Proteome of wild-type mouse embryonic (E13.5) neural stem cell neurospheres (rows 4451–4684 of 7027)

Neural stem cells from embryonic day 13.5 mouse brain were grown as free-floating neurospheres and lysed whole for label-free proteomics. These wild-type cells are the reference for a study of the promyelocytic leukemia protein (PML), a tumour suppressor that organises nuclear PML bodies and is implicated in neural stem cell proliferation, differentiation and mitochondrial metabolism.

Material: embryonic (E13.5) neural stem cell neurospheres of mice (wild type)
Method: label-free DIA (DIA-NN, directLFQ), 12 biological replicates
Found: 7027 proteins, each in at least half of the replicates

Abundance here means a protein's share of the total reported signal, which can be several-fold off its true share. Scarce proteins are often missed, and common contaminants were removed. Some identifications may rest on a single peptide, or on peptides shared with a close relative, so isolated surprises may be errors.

gene,name,abundance (ppm)
Pou3f3,"POU domain, class 3, transcription factor 3",12
Vps72,Vacuolar protein sorting-associated protein 72 homolog,12
Nsd3,Histone-lysine N-methyltransferase NSD3,12
Cnot9,CCR4-NOT transcription complex subunit 9,12
Coil,Coilin,12
Pip4k2a/Pip4k2b,Phosphatidylinositol 5-phosphate 4-kinase type-2 alpha,12
Nfia,Nuclear factor 1 A-type,12
Selenoi,Ethanolaminephosphotransferase 1,12
Rb1,Retinoblastoma-associated protein,12
Cenpc,Centromere protein C,12
Nfasc,Neurofascin,12
Nadk,NAD kinase,12
Ndufb1,NADH dehydrogenase [ubiquinone] 1 beta subcomplex subunit 1,12
Smox,Spermine oxidase,12
Slain2,SLAIN motif-containing protein 2,12
Esf1,ESF1 homolog,12
Chchd2,Coiled-coil-helix-coiled-coil-helix domain-containing protein 2,12
Incenp,Inner centromere protein,12
Sf3b4,Splicing factor 3B subunit 4,12
Gnl3l,Guanine nucleotide-binding protein-like 3-like protein,12
Ints12,Integrator complex subunit 12,12
Ist1,IST1 homolog,12
Gdap2,Ganglioside-induced differentiation-associated protein 2,12
Vhl,von Hippel-Lindau disease tumor suppressor,12
Rlbp1,Retinaldehyde-binding protein 1,12
Abl2,Tyrosine-protein kinase ABL2,12
Mrpl18,Large ribosomal subunit protein uL18m,12
Pdzd8,PDZ domain-containing protein 8,12
Cox7a2,"Cytochrome c oxidase subunit 7A2, mitochondrial",12
Coro1a,Coronin-1A,12
Stard7,"StAR-related lipid transfer protein 7, mitochondrial",12
Nle1,Notchless protein homolog 1,12
Tmem115,Transmembrane protein 115,12
Q8C5K5,Uncharacterized protein CXorf38 homolog,12
Slc5a3,Sodium/myo-inositol cotransporter,12
Sowahc,Ankyrin repeat domain-containing protein SOWAHC,12
Chmp1b1,Charged multivesicular body protein 1B1,12
Uck2,Uridine-cytidine kinase 2,12
Pid1,"PTB-containing, cubilin and LRP1-interacting protein",12
Hax1,HCLS1-associated protein X-1,12
Pcdh1,Protocadherin 1,12
Aar2,Protein AAR2 homolog,12
Gtpbp10,GTP-binding protein 10,12
Polr3a,DNA-directed RNA polymerase subunit,12
Noa1,Nitric oxide-associated protein 1,12
Hycc1,Hyccin,12
Stx18,Syntaxin-18,12
Pde4dip,Myomegalin,12
Gab2,GRB2-associated-binding protein 2,12
Med16,Mediator of RNA polymerase II transcription subunit 16,12
Glt8d1,Glycosyltransferase 8 domain-containing protein 1,12
Pex7,Peroxisomal targeting signal 2 receptor,12
Q3TQI7,Splicing factor C9orf78 homolog,12
Jagn1,Protein jagunal homolog 1,12
Shroom2,Protein Shroom2,12
Lgalsl,Galectin-related protein,12
Dpy19l3,Protein C-mannosyl-transferase DPY19L3,12
Mau2,MAU2 chromatid cohesion factor homolog,12
Flywch1,FLYWCH-type zinc finger-containing protein 1,12
Bag1,BAG family molecular chaperone regulator 1,12
Q9D9H8,Mitochondrial protein C2orf69 homolog,12
Macrod1,ADP-ribose glycohydrolase MACROD1,12
Arhgef18,Rho guanine nucleotide exchange factor 18,12
Cyb5r1,NADH-cytochrome b5 reductase 1,12
Nectin2,Nectin-2,12
Mrps2,Small ribosomal subunit protein uS2m,12
Mrpl53,Large ribosomal subunit protein mL53,12
Selenos,Selenoprotein S,12
Nudt4,Diphosphoinositol polyphosphate phosphohydrolase 2,12
Daam1,Disheveled-associated activator of morphogenesis 1,12
Dyrk1a,Dual specificity tyrosine-phosphorylation-regulated kinase 1A,12
Ube3b,Ubiquitin-protein ligase E3B,12
Ccdc51,Mitochondrial potassium channel,12
Rpf1,Ribosome production factor 1,12
Pxk,PX domain-containing protein kinase-like protein,12
Slc25a29,Mitochondrial basic amino acids transporter,12
Cnot8,CCR4-NOT transcription complex subunit 8,12
Bag2,BAG family molecular chaperone regulator 2,12
Sparcl1,SPARC-like protein 1,12
Trip4,Activating signal cointegrator 1,12
Ostc,Oligosaccharyltransferase complex subunit OSTC,12
Get1,Guided entry of tail-anchored proteins factor 1,12
Trmt1,tRNA (guanine(26)-N(2))-dimethyltransferase,12
Tefm,"Transcription elongation factor, mitochondrial",12
Ranbp10,Ran-binding protein 10,12
Jpt1,Jupiter microtubule associated homolog 1,12
Rras,Ras-related protein R-Ras,12
Hmg20a,High mobility group protein 20A,12
Kctd5,BTB/POZ domain-containing protein KCTD5,12
Fam76b,Protein FAM76B,12
Slc44a2,Choline transporter-like protein 2,12
Prpf39,Pre-mRNA-processing factor 39,12
Tmed5,Transmembrane emp24 domain-containing protein 5,12
Ppp2r5b,Serine/threonine-protein phosphatase 2A 56 kDa regulatory subunit beta isoform,12
Dennd1a,DENN domain-containing protein 1A,12
Pou3f2/Pou3f3,"POU domain, class 3, transcription factor 2",12
Mgrn1,E3 ubiquitin-protein ligase MGRN1,12
Adgrl2,Adhesion G protein-coupled receptor L2,12
Pde2a,"cGMP-dependent 3',5'-cyclic phosphodiesterase",12
Jmjd6,Bifunctional arginine demethylase and lysyl-hydroxylase JMJD6,12
Ferry3,FERRY endosomal RAB5 effector complex subunit 3,12
Atox1,Copper transport protein ATOX1,12
Unc45b,Protein unc-45 homolog B,12
Higd1a,"HIG1 domain family member 1A, mitochondrial",12
Ptcd2,"Pentatricopeptide repeat-containing protein 2, mitochondrial",12
Pcdh7,Protocadherin 7,11
Med25,Mediator of RNA polymerase II transcription subunit 25,11
Elf2,ETS-related transcription factor Elf-2,11
Zfpl1,Zinc finger protein-like 1,11
Notch1,Neurogenic locus notch homolog protein 1,11
Pigg,"Phosphatidylinositol glycan anchor biosynthesis, class G",11
Ccdc50,Coiled-coil domain-containing protein 50,11
Kdm1b,Lysine-specific histone demethylase 1B,11
Taf9,Transcription initiation factor TFIID subunit 9,11
Mindy2,Ubiquitin carboxyl-terminal hydrolase MINDY-2,11
Znf706,Zinc finger protein 706,11
Gorasp1,Golgi reassembly-stacking protein 1,11
Gpn1,GPN-loop GTPase 1,11
Racgap1,Rac GTPase-activating protein 1,11
Smad5,Mothers against decapentaplegic homolog 5,11
Cmtm5,CKLF-like MARVEL transmembrane domain-containing protein 5,11
Prss23,Serine protease 23,11
Prc1,Protein regulator of cytokinesis 1,11
Mtatp8,ATP synthase F(0) complex subunit 8,11
Ralbp1,RalA-binding protein 1,11
Rsbn1,Lysine-specific demethylase 9,11
Repin1,DNA-binding protein REPIN1,11
Golga1,Golgin subfamily A member 1,11
Apba2,Amyloid-beta A4 precursor protein-binding family A member 2,11
Arl15,ADP-ribosylation factor-like protein 15,11
Pex10,Peroxisome biogenesis factor 10,11
Zbtb8os,Protein archease,11
Tbc1d12,TBC1 domain family member 12,11
Mtmr3,"Phosphatidylinositol-3,5-bisphosphate 3-phosphatase MTMR3",11
Letmd1,LETM1 domain-containing protein 1,11
Rbm42,RNA-binding protein 42,11
Spns1,Protein spinster homolog 1,11
Sox8,Transcription factor SOX-8,11
Dnaaf10,Dynein axonemal assembly factor 10,11
Dph7,Diphthine methyltransferase,11
Mgme1,Mitochondrial genome maintenance exonuclease 1,11
Dhx57,Putative ATP-dependent RNA helicase DHX57,11
Rabep1,Rab GTPase-binding effector protein 1,11
Sh3kbp1,SH3 domain-containing kinase-binding protein 1,11
Lsm14b,Protein LSM14 homolog B,11
Ston2,Stonin-2,11
Patz1,POZ (BTB) and AT hook-containing zinc finger 1,11
Usp32,Ubiquitin carboxyl-terminal hydrolase 32,11
Clip3,CAP-Gly domain-containing linker protein 3,11
Tada1,Transcriptional adapter 1,11
Tnrc6a,Trinucleotide repeat-containing gene 6A protein,11
Emc6,ER membrane protein complex subunit 6,11
Nat8f1,N-acetyltransferase 8F1,11
Supt4h1a/Supt4h1b,Transcription elongation factor SPT4-A,11
Bche,Cholinesterase,11
Pclaf,PCNA-associated factor,11
Hmox1,Heme oxygenase 1,11
Tango2,Transport and Golgi organization 2 homolog,11
Tmem62,Transmembrane protein 62,11
Usp38,Ubiquitin carboxyl-terminal hydrolase 38,11
Trim46,Tripartite motif-containing protein 46,11
Nrp1,Neuropilin-1,11
Hmmr,Hyaluronan mediated motility receptor,11
Inpp5b,"Type II inositol 1,4,5-trisphosphate 5-phosphatase",11
Slc25a15,Mitochondrial ornithine transporter 1,11
Dctn5,Dynactin subunit 5,11
Lrrc8c,Volume-regulated anion channel subunit LRRC8C,11
Tox3/Tox4,TOX high mobility group box family member 3,11
L3hypdh,Trans-L-3-hydroxyproline dehydratase,11
Plk2,Serine/threonine-protein kinase PLK2,11
Gabarap,Gamma-aminobutyric acid receptor-associated protein,11
Clcn4,H(+)/Cl(-) exchange transporter 4,11
Haus5,HAUS augmin-like complex subunit 5,11
Gpx8,Probable glutathione peroxidase 8,11
Abcd4,Lysosomal cobalamin transporter ABCD4,11
Reep1,Receptor expression-enhancing protein 1,11
Uck1,Uridine-cytidine kinase 1,11
Smg6,Telomerase-binding protein EST1A,11
Mff,Mitochondrial fission factor,11
Phkg2,"Phosphorylase b kinase gamma catalytic chain, liver/testis isoform",11
Tmem131,Transmembrane protein 131,11
Igfbp5,Insulin-like growth factor-binding protein 5,11
Magi2,"Membrane-associated guanylate kinase, WW and PDZ domain-containing protein 2",11
Fnbp4,Formin-binding protein 4,11
Gosr2,Golgi SNAP receptor complex member 2,11
Tma16,Translation machinery-associated protein 16,11
Jpt2,Jupiter microtubule associated homolog 2,11
Naa20,N-alpha-acetyltransferase 20,11
Zftraf1,Zinc finger TRAF-type-containing protein 1,11
Yif1a,Protein YIF1A,11
Kdm4c,Lysine-specific demethylase 4C,11
Ngdn,Neuroguidin,11
Glipr2,Golgi-associated plant pathogenesis-related protein 1,11
Vezt,Vezatin,11
Ccdc86,Coiled-coil domain-containing protein 86,11
Pip5k1a,Phosphatidylinositol 4-phosphate 5-kinase type-1 alpha,11
Alg10b,"Dol-P-Glc:Glc(2)Man(9)GlcNAc(2)-PP-Dol alpha-1,2-glucosyltransferase",11
Pdk1/Pdk2,"[Pyruvate dehydrogenase (acetyl-transferring)] kinase isozyme 1, mitochondrial",11
Ak5,Adenylate kinase isoenzyme 5,11
Mta3,Metastasis-associated protein MTA3,11
Cdr2l,Cerebellar degeneration-related protein 2-like,11
Camk1,Calcium/calmodulin-dependent protein kinase type 1,11
Chpt1,Cholinephosphotransferase 1,11
Mindy3,Ubiquitin carboxyl-terminal hydrolase MINDY-3,11
Recql,ATP-dependent DNA helicase Q1,11
Nucb1,Nucleobindin-1,11
Kdm2a,Lysine-specific demethylase 2A,11
Pcf11,Pre-mRNA cleavage complex 2 protein Pcf11,11
Q3UPC7,Uncharacterized protein KIAA0825 homolog,11
Prpf18,Pre-mRNA-splicing factor 18,11
Stxbp6,Syntaxin-binding protein 6,11
Cct6b,T-complex protein 1 subunit zeta-2,11
Plcl1,Inactive phospholipase C-like protein 1,11
Anapc7,Anaphase-promoting complex subunit 7,11
Cmss1,Protein CMSS1,11
Pex19,Peroxisomal biogenesis factor 19,11
Psrc1,Proline/serine-rich coiled-coil protein 1,11
Ndufa3,NADH dehydrogenase [ubiquinone] 1 alpha subcomplex subunit 3,11
Lrsam1,E3 ubiquitin-protein ligase LRSAM1,11
Tbc1d8b,TBC1 domain family member 8B,11
Prr3,Proline-rich protein 3,11
Brca1,Breast cancer type 1 susceptibility protein homolog,11
Slc4a8,Electroneutral sodium bicarbonate exchanger 1,11
Ppic,Peptidyl-prolyl cis-trans isomerase C,11
Rps6kb2,Ribosomal protein S6 kinase beta-2,11
Taok3,Serine/threonine-protein kinase TAO3,11
Tigar,"Fructose-2,6-bisphosphatase TIGAR",11
Zfp644,Zinc finger protein 644,10
Itgb6,Integrin beta-6,10
Cd276,CD276 antigen,10
Abitram,Protein Abitram,10
Olig1,Oligodendrocyte transcription factor 1,10
Mrps11,Small ribosomal subunit protein uS11m,10
Triobp,TRIO and F-actin-binding protein,10